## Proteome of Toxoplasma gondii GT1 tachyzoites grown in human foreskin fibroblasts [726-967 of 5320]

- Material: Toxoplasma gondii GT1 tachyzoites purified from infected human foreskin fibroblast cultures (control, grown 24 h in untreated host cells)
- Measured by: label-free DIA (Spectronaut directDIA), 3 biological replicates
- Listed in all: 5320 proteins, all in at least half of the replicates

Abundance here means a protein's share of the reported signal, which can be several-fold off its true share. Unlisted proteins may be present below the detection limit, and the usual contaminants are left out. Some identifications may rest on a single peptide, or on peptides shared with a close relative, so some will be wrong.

- TGGT1_235340 hypothetical protein [transcript=TGGT1_235340-t26_1]; 0.021%
- TGGT1_293440 hypothetical protein [transcript=TGGT1_293440-t26_1]; 0.021%
- TGGT1_260180 hypothetical protein [transcript=TGGT1_260180-t26_1]; 0.021%
- TGGT1_216620 EF hand domain-containing protein [transcript=TGGT1_216620-t26_1]; 0.021%
- TGGT1_236970 SWI2/SNF2-containing PHD finger protein [transcript=TGGT1_236970-t26_1]; 0.021%
- TGGT1_208790 putative MC family transporter [transcript=TGGT1_208790-t26_1]; 0.021%
- TGGT1_246500 surp module domain-containing protein [transcript=TGGT1_246500-t26_1]; 0.021%
- TGGT1_285180 hypothetical protein [transcript=TGGT1_285180-t26_1]; 0.021%
- TGGT1_232830 putative vacuolar proton translocating ATPase subunit A [transcript=TGGT1_232830-t26_1]; 0.021%
- TGGT1_223410 putative eukaryotic initiation factor-4E [transcript=TGGT1_223410-t26_1]; 0.021%
- TGGT1_311360 protein kinase G AGC kinase family member PKG [transcript=TGGT1_311360-t26_1]; 0.021%
- TGGT1_252360 rhoptry kinase family protein ROP24 (incomplete catalytic triad) [transcript=TGGT1_252360-t26_1]; 0.021%
- TGGT1_312090 ribosomal protein RPL23 [transcript=TGGT1_312090-t26_1]; 0.021%
- TGGT1_293430 hypothetical protein [transcript=TGGT1_293430-t26_1]; 0.021%
- TGGT1_259630 hypothetical protein [transcript=TGGT1_259630-t26_1]; 0.021%
- TGGT1_298020 DEAD-family helicase [transcript=TGGT1_298020-t26_1]; 0.021%
- TGGT1_205320 hypothetical protein [transcript=TGGT1_205320-t26_1]; 0.021%
- TGGT1_283510 hypothetical protein [transcript=TGGT1_283510-t26_1]; 0.021%
- TGGT1_293470 hypothetical protein [transcript=TGGT1_293470-t26_1]; 0.021%
- TGGT1_214270 putative translation initiation factor IF-2 [transcript=TGGT1_214270-t26_1]; 0.021%
- TGGT1_268590 rhomboid protease ROM4 [transcript=TGGT1_268590-t26_1]; 0.021%
- TGGT1_202380 putative rab GDI alpha [transcript=TGGT1_202380-t26_1]; 0.021%
- TGGT1_310440 membrane occupation and recognition nexus protein MORN1 [transcript=TGGT1_310440-t26_1]; 0.02%
- TGGT1_284190 pyruvate carboxylase [transcript=TGGT1_284190-t26_1]; 0.02%
- TGGT1_306030 glutathione s-transferase, n-terminal domain containing protein [transcript=TGGT1_306030-t26_1]; 0.02%
- TGGT1_204530 microneme protein MIC11 [transcript=TGGT1_204530-t26_1]; 0.02%
- TGGT1_271930 hypothetical protein [transcript=TGGT1_271930-t26_1]; 0.02%
- TGGT1_205740 hypothetical protein [transcript=TGGT1_205740-t26_1]; 0.02%
- TGGT1_312600 heat shock protein HSP21 [transcript=TGGT1_312600-t26_1]; 0.02%
- TGGT1_314400 putative pyruvate dehydrogenase E1 component, beta subunit [transcript=TGGT1_314400-t26_1]; 0.02%
- TGGT1_286920 SWIRM domain-containing protein [transcript=TGGT1_286920-t26_1]; 0.02%
- TGGT1_243580 putative Hit family protein involved in cell-cycle regulation [transcript=TGGT1_243580-t26_1]; 0.02%
- TGGT1_264040 hypothetical protein [transcript=TGGT1_264040-t26_1]; 0.02%
- TGGT1_408820 [transcript=TGGT1_408820-t26_1]; 0.02%
- TGGT1_261750 rhoptry neck protein RON10 [transcript=TGGT1_261750-t26_1]; 0.02%
- TGGT1_243200 hypothetical protein [transcript=TGGT1_243200-t26_1]; 0.02%
- TGGT1_314090 proteasome beta subunit [transcript=TGGT1_314090-t26_1]; 0.02%
- TGGT1_299110 cleft lip and palate transmembrane protein 1 (clptm1) protein [transcript=TGGT1_299110-t26_1]; 0.02%
- TGGT1_237220 putative DNA replication licensing factor Mcm7 [transcript=TGGT1_237220-t26_1]; 0.02%
- TGGT1_289380 hypothetical protein [transcript=TGGT1_289380-t26_1]; 0.02%
- TGGT1_310050 RNA recognition motif-containing protein [transcript=TGGT1_310050-t26_1]; 0.02%
- TGGT1_211420 RNA recognition motif-containing protein [transcript=TGGT1_211420-t26_1]; 0.02%
- TGGT1_299070 pyruvate kinase PyKII [transcript=TGGT1_299070-t26_1]; 0.02%
- TGGT1_227030 hypothetical protein [transcript=TGGT1_227030-t26_1]; 0.02%
- TGGT1_211690 AAA family protein [transcript=TGGT1_211690-t26_1]; 0.02%
- TGGT1_267810 [transcript=TGGT1_267810-t26_1]; 0.02%
- TGGT1_245470 mitotic checkpoint protein, BUB3 family protein [transcript=TGGT1_245470-t26_1]; 0.019%
- TGGT1_297720 trehalose-phosphatase [transcript=TGGT1_297720-t26_1]; 0.019%
- TGGT1_254690 phospholipase/carboxylesterase [transcript=TGGT1_254690-t26_1]; 0.019%
- TGGT1_217510 hypothetical protein [transcript=TGGT1_217510-t26_1]; 0.019%
- TGGT1_224260 PHD-finger domain-containing protein [transcript=TGGT1_224260-t26_1]; 0.019%
- TGGT1_220860 DEAD/DEAH box helicase [transcript=TGGT1_220860-t26_1]; 0.019%
- TGGT1_244460 hypothetical protein [transcript=TGGT1_244460-t26_1]; 0.019%
- TGGT1_306190 hypothetical protein [transcript=TGGT1_306190-t26_1]; 0.019%
- TGGT1_280710 putative 20S proteasome subunit beta 7 [transcript=TGGT1_280710-t26_1]; 0.019%
- TGGT1_226380 hypothetical protein [transcript=TGGT1_226380-t26_1]; 0.019%
- TGGT1_226660 hypothetical protein [transcript=TGGT1_226660-t26_1]; 0.019%
- TGGT1_209720 hypothetical protein [transcript=TGGT1_209720-t26_1]; 0.019%
- TGGT1_279450 putative adenylosuccinate synthetase [transcript=TGGT1_279450-t26_1]; 0.019%
- TGGT1_293580 prefoldin subunit protein [transcript=TGGT1_293580-t26_1]; 0.019%
- TGGT1_215775 rhoptry protein ROP8 [transcript=TGGT1_215775-t26_1]; 0.019%
- TGGT1_207370 hypothetical protein [transcript=TGGT1_207370-t26_1]; 0.019%
- TGGT1_203780 hypothetical protein [transcript=TGGT1_203780-t26_1]; 0.019%
- TGGT1_245670 pyruvate dehydrogenase complex subunit PDH-E1Alpha [transcript=TGGT1_245670-t26_1]; 0.019%
- TGGT1_233120 AP2 domain transcription factor AP2VIII-2 [transcript=TGGT1_233120-t26_1]; 0.019%
- TGGT1_289970 hypothetical protein [transcript=TGGT1_289970-t26_1]; 0.019%
- TGGT1_305560 Vps51/Vps67 protein [transcript=TGGT1_305560-t26_1]; 0.019%
- TGGT1_230850 hypothetical protein [transcript=TGGT1_230850-t26_1]; 0.019%
- TGGT1_228290 phospholipase/carboxylesterase [transcript=TGGT1_228290-t26_1]; 0.019%
- TGGT1_313370 hypothetical protein [transcript=TGGT1_313370-t26_1]; 0.019%
- TGGT1_225850 peptidase, M28 family protein [transcript=TGGT1_225850-t26_1]; 0.019%
- TGGT1_216590 HEAT repeat-containing protein [transcript=TGGT1_216590-t26_1]; 0.019%
- TGGT1_293570 putative translocation protein sec62 [transcript=TGGT1_293570-t26_1]; 0.019%
- TGGT1_238070 glutaredoxin domain-containing protein [transcript=TGGT1_238070-t26_1]; 0.018%
- TGGT1_201700 WD domain, G-beta repeat-containing protein [transcript=TGGT1_201700-t26_1]; 0.018%
- TGGT1_227970 histone family DNA-binding protein [transcript=TGGT1_227970-t26_1]; 0.018%
- TGGT1_313190 Rab18/RabC-family small GTPase [transcript=TGGT1_313190-t26_1]; 0.018%
- TGGT1_320630 phosphotransferase enzyme family protein [transcript=TGGT1_320630-t26_1]; 0.018%
- TGGT1_264440 signal recognition particle receptor beta subunit protein [transcript=TGGT1_264440-t26_1]; 0.018%
- TGGT1_313290 MORN repeat-containing protein [transcript=TGGT1_313290-t26_1]; 0.018%
- TGGT1_202500 [transcript=TGGT1_202500-t26_1]; 0.018%
- TGGT1_408800 [transcript=TGGT1_408800-t26_1]; 0.018%
- TGGT1_245450 hypothetical protein [transcript=TGGT1_245450-t26_1]; 0.018%
- TGGT1_270550 putative gamma-glutamyl phosphate reductase [transcript=TGGT1_270550-t26_1]; 0.018%
- TGGT1_244310 GTP-binding protein [transcript=TGGT1_244310-t26_1]; 0.018%
- TGGT1_258210 DNA-directed RNA polymerase II RPB2 [transcript=TGGT1_258210-t26_1]; 0.018%
- TGGT1_306930 putative proteasome subunit beta type 7 precursor [transcript=TGGT1_306930-t26_1]; 0.018%
- TGGT1_290005 putative proteasome subunit beta type 1 [transcript=TGGT1_290005-t26_1]; 0.018%
- TGGT1_306400 hypothetical protein [transcript=TGGT1_306400-t26_1]; 0.018%
- TGGT1_212820 ubiquitin family protein [transcript=TGGT1_212820-t26_1]; 0.018%
- TGGT1_225125 pre-rRNA processing protein [transcript=TGGT1_225125-t26_1]; 0.018%
- TGGT1_204340 hypothetical protein [transcript=TGGT1_204340-t26_1]; 0.018%
- TGGT1_201400 Sin3-associated polypeptide SAP18 [transcript=TGGT1_201400-t26_1]; 0.018%
- TGGT1_237140 putative ethylene inducible protein [transcript=TGGT1_237140-t26_1]; 0.018%
- TGGT1_288210 PUL domain-containing protein [transcript=TGGT1_288210-t26_1]; 0.018%
- TGGT1_244650 putative eukaryotic initiation factor-5 [transcript=TGGT1_244650-t26_1]; 0.018%
- TGGT1_315220 rhoptry protein ROP14 [transcript=TGGT1_315220-t26_1]; 0.018%
- TGGT1_225730 putative membrane protein [transcript=TGGT1_225730-t26_1]; 0.018%
- TGGT1_230180 hypothetical protein [transcript=TGGT1_230180-t26_1]; 0.018%
- TGGT1_268570 zinc finger (CCCH type) motif-containing protein [transcript=TGGT1_268570-t26_1]; 0.018%
- TGGT1_308810B rhoptry neck protein RON9 [transcript=TGGT1_308810B-t26_1]; 0.018%
- TGGT1_219520 histone arginine methyltransferase PRMT1 [transcript=TGGT1_219520-t26_1]; 0.018%
- TGGT1_288400 LETM1 family protein [transcript=TGGT1_288400-t26_1]; 0.017%
- TGGT1_222840 Ser/Thr phosphatase family protein [transcript=TGGT1_222840-t26_1]; 0.017%
- TGGT1_292280 SAG-related sequence SRS36D [transcript=TGGT1_292280-t26_1]; 0.017%
- TGGT1_216180 hypothetical protein [transcript=TGGT1_216180-t26_1]; 0.017%
- TGGT1_218940 hypothetical protein [transcript=TGGT1_218940-t26_1]; 0.017%
- TGGT1_271440 NPL4 family protein [transcript=TGGT1_271440-t26_1]; 0.017%
- TGGT1_231920 oxidoreductase, short chain dehydrogenase/reductase family protein [transcript=TGGT1_231920-t26_1]; 0.017%
- TGGT1_213392 surface antigen repeat-containing protein [transcript=TGGT1_213392-t26_1]; 0.017%
- TGGT1_205130 hypothetical protein [transcript=TGGT1_205130-t26_1]; 0.017%
- TGGT1_209985 cAMP-dependent protein kinase [transcript=TGGT1_209985-t26_1]; 0.017%
- TGGT1_295040 HEAT repeat-containing protein [transcript=TGGT1_295040-t26_1]; 0.017%
- TGGT1_250880 kinase, pfkB family protein [transcript=TGGT1_250880-t26_1]; 0.017%
- TGGT1_264830 hypothetical protein [transcript=TGGT1_264830-t26_1]; 0.017%
- TGGT1_258240 chromodomain helicase DNA binding protein CHD1/SWI2/SNF2 [transcript=TGGT1_258240-t26_1]; 0.017%
- TGGT1_297880 dense granule protein DG32 [transcript=TGGT1_297880-t26_1]; 0.017%
- TGGT1_200360 hypothetical protein [transcript=TGGT1_200360-t26_1]; 0.017%
- TGGT1_286450 dense granule protein GRA5 [transcript=TGGT1_286450-t26_1]; 0.017%
- TGGT1_212260 Sjogren's syndrome/scleroderma autoantigen 1 (Autoantigen p27) protein [transcript=TGGT1_212260-t26_1]; 0.017%
- TGGT1_235700 sedoheptulose-1,7-bisphosphatase [transcript=TGGT1_235700-t26_1]; 0.017%
- TGGT1_211020 RNA recognition motif-containing protein [transcript=TGGT1_211020-t26_1]; 0.017%
- TGGT1_247330 hypothetical protein [transcript=TGGT1_247330-t26_1]; 0.017%
- TGGT1_267430 DnaJ domain-containing protein [transcript=TGGT1_267430-t26_1]; 0.017%
- TGGT1_316540 IMC sub-compartment protein ISP3 [transcript=TGGT1_316540-t26_1]; 0.017%
- TGGT1_228120 hypothetical protein [transcript=TGGT1_228120-t26_1]; 0.017%
- TGGT1_201150 heavy metal translocating P-type ATPase subfamily protein [transcript=TGGT1_201150-t26_1]; 0.017%
- TGGT1_222910 phosphoglycerate mutase [transcript=TGGT1_222910-t26_1]; 0.017%
- TGGT1_289830 putative eukaryotic initiation factor-3, delta subunit [transcript=TGGT1_289830-t26_1]; 0.017%
- TGGT1_271810 putative lanp [transcript=TGGT1_271810-t26_1]; 0.017%
- TGGT1_225310 putative ARF1-directed GTPase-activating protein [transcript=TGGT1_225310-t26_1]; 0.017%
- TGGT1_315110 prefoldin, alpha subunit protein [transcript=TGGT1_315110-t26_1]; 0.017%
- TGGT1_356400 cAMP-dependent protein kinase [transcript=TGGT1_356400-t26_1]; 0.017%
- TGGT1_218960 AP2 domain transcription factor AP2XII-1 [transcript=TGGT1_218960-t26_1]; 0.017%
- TGGT1_269290 hypothetical protein [transcript=TGGT1_269290-t26_1]; 0.017%
- TGGT1_268760 hypothetical protein [transcript=TGGT1_268760-t26_1]; 0.016%
- TGGT1_313100 signal recognition particle SRP54 protein [transcript=TGGT1_313100-t26_1]; 0.016%
- TGGT1_255890 pyridine nucleotide-disulfide oxidoreductase domain-containing protein [transcript=TGGT1_255890-t26_1]; 0.016%
- TGGT1_234230 hypothetical protein [transcript=TGGT1_234230-t26_1]; 0.016%
- TGGT1_280610 signal recognition particle receptor alpha subunit [transcript=TGGT1_280610-t26_1]; 0.016%
- TGGT1_248460 putative ubiquitin [transcript=TGGT1_248460-t26_1]; 0.016%
- TGGT1_212250 XPG N-terminal domain-containing protein [transcript=TGGT1_212250-t26_1]; 0.016%
- TGGT1_233220 hypothetical protein [transcript=TGGT1_233220-t26_1]; 0.016%
- TGGT1_256050 signal recognition particle 14kd protein [transcript=TGGT1_256050-t26_1]; 0.016%
- TGGT1_309810 ribosomal protein RPP2 [transcript=TGGT1_309810-t26_1]; 0.016%
- TGGT1_233350 putative nuclear transport factor 2 [transcript=TGGT1_233350-t26_1]; 0.016%
- TGGT1_256980 glycerol-3-phosphate-acyltransferase [transcript=TGGT1_256980-t26_1]; 0.016%
- TGGT1_277720 GDA1/CD39 (nucleoside phosphatase) family protein [transcript=TGGT1_277720-t26_1]; 0.016%
- TGGT1_282180 hypothetical protein [transcript=TGGT1_282180-t26_1]; 0.016%
- TGGT1_221950 putative splicesome-associated protein [transcript=TGGT1_221950-t26_1]; 0.016%
- TGGT1_270880 RNA recognition motif-containing protein [transcript=TGGT1_270880-t26_1]; 0.016%
- TGGT1_212310 vacuolar ATP synthetase [transcript=TGGT1_212310-t26_1]; 0.016%
- TGGT1_215040 HEAT repeat-containing protein [transcript=TGGT1_215040-t26_1]; 0.016%
- TGGT1_204310 hypothetical protein [transcript=TGGT1_204310-t26_1]; 0.016%
- TGGT1_249670 cathepsin B [transcript=TGGT1_249670-t26_1]; 0.016%
- TGGT1_202630 ATP-dependent metallopeptidase HflB subfamily protein [transcript=TGGT1_202630-t26_1]; 0.016%
- TGGT1_201840 aspartyl protease ASP1 [transcript=TGGT1_201840-t26_1]; 0.016%
- TGGT1_205180 RNA recognition motif-containing protein [transcript=TGGT1_205180-t26_1]; 0.016%
- TGGT1_202870 SAP domain-containing protein [transcript=TGGT1_202870-t26_1]; 0.016%
- TGGT1_239400 hypothetical protein [transcript=TGGT1_239400-t26_1]; 0.016%
- TGGT1_222100 hypothetical protein [transcript=TGGT1_222100-t26_1]; 0.016%
- TGGT1_221660 DEAD/DEAH box helicase domain-containing protein [transcript=TGGT1_221660-t26_1]; 0.016%
- TGGT1_213280 SAG-related sequence SRS25 [transcript=TGGT1_213280-t26_1]; 0.016%
- TGGT1_292200 RNA recognition motif-containing protein [transcript=TGGT1_292200-t26_1]; 0.016%
- TGGT1_280370 hypothetical protein [transcript=TGGT1_280370-t26_1]; 0.016%
- TGGT1_249610 hypothetical protein [transcript=TGGT1_249610-t26_1]; 0.016%
- TGGT1_263080 hypothetical protein [transcript=TGGT1_263080-t26_1]; 0.015%
- TGGT1_225940 hypothetical protein [transcript=TGGT1_225940-t26_1]; 0.015%
- TGGT1_275480 Myb family DNA-binding domain-containing protein [transcript=TGGT1_275480-t26_1]; 0.015%
- TGGT1_318700 putative eukaryotic initiation factor-6 [transcript=TGGT1_318700-t26_1]; 0.015%
- TGGT1_258970 hypothetical protein [transcript=TGGT1_258970-t26_1]; 0.015%
- TGGT1_253730 importin-beta N-terminal domain-containing protein [transcript=TGGT1_253730-t26_1]; 0.015%
- TGGT1_236070 pyrroline-5-carboxylate reductase [transcript=TGGT1_236070-t26_1]; 0.015%
- TGGT1_309740 LSM domain-containing protein [transcript=TGGT1_309740-t26_1]; 0.015%
- TGGT1_293770 chitinase-like protein CLP1 [transcript=TGGT1_293770-t26_1]; 0.015%
- TGGT1_258170 hypothetical protein [transcript=TGGT1_258170-t26_1]; 0.015%
- TGGT1_232370 CW-type Zinc Finger protein [transcript=TGGT1_232370-t26_1]; 0.015%
- TGGT1_261460 transcriptional elongation factor FACT80 [transcript=TGGT1_261460-t26_1]; 0.015%
- TGGT1_290700 hypothetical protein [transcript=TGGT1_290700-t26_1]; 0.015%
- TGGT1_273905 hypothetical protein [transcript=TGGT1_273905-t26_1]; 0.015%
- TGGT1_222300 hypothetical protein [transcript=TGGT1_222300-t26_1]; 0.015%
- TGGT1_305030 kinase, pfkB family protein [transcript=TGGT1_305030-t26_1]; 0.015%
- TGGT1_243250 myosin H [transcript=TGGT1_243250-t26_1]; 0.015%
- TGGT1_306650 hypothetical protein [transcript=TGGT1_306650-t26_1]; 0.015%
- TGGT1_246720 hypothetical protein [transcript=TGGT1_246720-t26_1]; 0.015%
- TGGT1_294730 hypothetical protein [transcript=TGGT1_294730-t26_1]; 0.015%
- TGGT1_237180 hypothetical protein [transcript=TGGT1_237180-t26_1]; 0.015%
- TGGT1_232230 ribosomal protein RPL30 [transcript=TGGT1_232230-t26_1]; 0.015%
- TGGT1_240890 6-phosphofructokinase [transcript=TGGT1_240890-t26_1]; 0.015%
- TGGT1_253700 transporter, major facilitator family protein [transcript=TGGT1_253700-t26_1]; 0.015%
- TGGT1_210370 hypothetical protein [transcript=TGGT1_210370-t26_1]; 0.015%
- TGGT1_267350 LSM domain-containing protein [transcript=TGGT1_267350-t26_1]; 0.015%
- TGGT1_219590 RuvB family 1 protein [transcript=TGGT1_219590-t26_1]; 0.015%
- TGGT1_252430 hypothetical protein [transcript=TGGT1_252430-t26_1]; 0.015%
- TGGT1_270930 hypothetical protein [transcript=TGGT1_270930-t26_1]; 0.015%
- TGGT1_314750 hypothetical protein [transcript=TGGT1_314750-t26_1]; 0.015%
- TGGT1_229640 hypothetical protein [transcript=TGGT1_229640-t26_1]; 0.015%
- TGGT1_310000 putative membrane protein [transcript=TGGT1_310000-t26_1]; 0.015%
- TGGT1_203370 hypothetical protein [transcript=TGGT1_203370-t26_1]; 0.015%
- TGGT1_240690 S-adenosyl methionine synthetase [transcript=TGGT1_240690-t26_1]; 0.015%
- TGGT1_233680 nuclear movement family protein [transcript=TGGT1_233680-t26_1]; 0.015%
- TGGT1_260600 Pumilio-family RNA binding repeat-containing protein [transcript=TGGT1_260600-t26_1]; 0.015%
- TGGT1_250700 hypothetical protein [transcript=TGGT1_250700-t26_1]; 0.015%
- TGGT1_226980 hypothetical protein [transcript=TGGT1_226980-t26_1]; 0.015%
- TGGT1_263580 bromodomain-containing protein [transcript=TGGT1_263580-t26_1]; 0.015%
- TGGT1_225150 hypothetical protein [transcript=TGGT1_225150-t26_1]; 0.015%
- TGGT1_236580 Prp31-15.5k-U4 Snrna Complex family protein [transcript=TGGT1_236580-t26_1]; 0.015%
- TGGT1_270865 putative adenylate cyclase [transcript=TGGT1_270865-t26_1]; 0.014%
- TGGT1_259640 nucleoporin autopeptidase [transcript=TGGT1_259640-t26_1]; 0.014%
- TGGT1_225060 nucleoredoxin family protein [transcript=TGGT1_225060-t26_1]; 0.014%
- TGGT1_243460 hypothetical protein [transcript=TGGT1_243460-t26_1]; 0.014%
- TGGT1_229650 josephin protein [transcript=TGGT1_229650-t26_1]; 0.014%
- TGGT1_251760 putative subunit of proteaseome activator complex [transcript=TGGT1_251760-t26_1]; 0.014%
- TGGT1_297960B rhoptry neck protein RON6 [transcript=TGGT1_297960B-t26_1]; 0.014%
- TGGT1_218920 putative proteasome subunit beta type [transcript=TGGT1_218920-t26_1]; 0.014%
- TGGT1_293590 putative 3-oxoacyl-acyl-carrier protein synthase I/II [transcript=TGGT1_293590-t26_1]; 0.014%
- TGGT1_237150 putative minor histocompatibility antigen h13 [transcript=TGGT1_237150-t26_1]; 0.014%
- TGGT1_223070 hypothetical protein [transcript=TGGT1_223070-t26_1]; 0.014%
- TGGT1_313670 adaptin n terminal region domain-containing protein [transcript=TGGT1_313670-t26_1]; 0.014%
- TGGT1_229140 MaoC family domain-containing protein [transcript=TGGT1_229140-t26_1]; 0.014%
- TGGT1_205220 putative U5 snRNP-associated subunit [transcript=TGGT1_205220-t26_1]; 0.014%
- TGGT1_289770 mu1 adaptin [transcript=TGGT1_289770-t26_1]; 0.014%
- TGGT1_312200 serine/threonine protein phosphatase [transcript=TGGT1_312200-t26_1]; 0.014%
- TGGT1_240810 hypothetical protein [transcript=TGGT1_240810-t26_1]; 0.014%
- TGGT1_313560 putative 60S ribosomal protein L7a [transcript=TGGT1_313560-t26_1]; 0.014%
- TGGT1_209800 formate/nitrite transporter protein [transcript=TGGT1_209800-t26_1]; 0.014%
- TGGT1_313430 hypothetical protein [transcript=TGGT1_313430-t26_1]; 0.014%
- TGGT1_305780 putative 5'-3' exoribonuclease [transcript=TGGT1_305780-t26_1]; 0.014%
- TGGT1_229210 putative small nuclear ribonucleoprotein polypeptide A' [transcript=TGGT1_229210-t26_1]; 0.014%
- TGGT1_241170 hypothetical protein [transcript=TGGT1_241170-t26_1]; 0.014%
- TGGT1_263990 hypothetical protein [transcript=TGGT1_263990-t26_1]; 0.014%
- TGGT1_220930 hypothetical protein [transcript=TGGT1_220930-t26_1]; 0.014%
- TGGT1_233450 SAG-related sequence SRS29A [transcript=TGGT1_233450-t26_1]; 0.014%
- TGGT1_235420 hypothetical protein [transcript=TGGT1_235420-t26_1]; 0.014%
- TGGT1_253370 hypothetical protein [transcript=TGGT1_253370-t26_1]; 0.014%
- TGGT1_243910 Cof family hydrolase subfamily protein [transcript=TGGT1_243910-t26_1]; 0.014%
- TGGT1_311890 hypothetical protein [transcript=TGGT1_311890-t26_1]; 0.014%
- TGGT1_214575 hypothetical protein [transcript=TGGT1_214575-t26_1]; 0.014%
- TGGT1_226550 TBC domain containing protein [transcript=TGGT1_226550-t26_1]; 0.014%
- TGGT1_234520 U2 snRNP auxilliary factor, large subunit, splicing factor subfamily protein [transcript=TGGT1_234520-t26_1]; 0.014%
- TGGT1_240980 hypothetical protein [transcript=TGGT1_240980-t26_1]; 0.014%
- TGGT1_257490 prefoldin subunit superfamily protein [transcript=TGGT1_257490-t26_1]; 0.014%